Vitis vinifera Guanosine nucleotide diphosphate dissociation inhibitor (VIT_05s0094g01550) [A5BXT5]

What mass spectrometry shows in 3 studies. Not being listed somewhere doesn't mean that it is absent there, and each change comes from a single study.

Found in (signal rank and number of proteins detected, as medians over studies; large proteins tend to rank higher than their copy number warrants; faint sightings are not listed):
• leaf petiole (Vitis vinifera with Grapevine red blotch virus)  rank 310 of 4000 (1 study)
• leaf petiole  rank 470 of 3900 (1 study)
• berry skin (Vitis vinifera with Vitis berlandieri with Vitis riparia)  rank 240 of 1000 (1 study)
• berry skin  rank 250 of 1000 (1 study)
• berry skin (Vitis vinifera with Vitis labrusca)  rank 270 of 820 (1 study)
• young leaf (Vitis vinifera with Grapevine red blotch virus)  rank 490 of 2400 (1 study)
• young leaf  rank 570 of 2400 (1 study)
• berry mesocarp  rank 520 of 1400 (1 study)
• leaf (Vitis vinifera with Grapevine red blotch virus)  rank 930 of 3000 (1 study)
• leaf  rank 1200 of 2900 (1 study)